# Glycine max GLYMA_15G147700 – 40S ribosomal protein S21

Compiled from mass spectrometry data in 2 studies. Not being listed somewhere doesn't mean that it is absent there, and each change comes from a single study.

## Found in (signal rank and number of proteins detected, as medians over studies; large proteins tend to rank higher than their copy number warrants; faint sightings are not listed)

* tempeh (microbial community with Glycine max): no. 220 of 1100 (1 study)
* tofu: no. 270 of 1300 (1 study)
* miso (microbial community with Glycine max): no. 360 of 1200 (1 study)
* root: no. 930 of 5500 (1 study)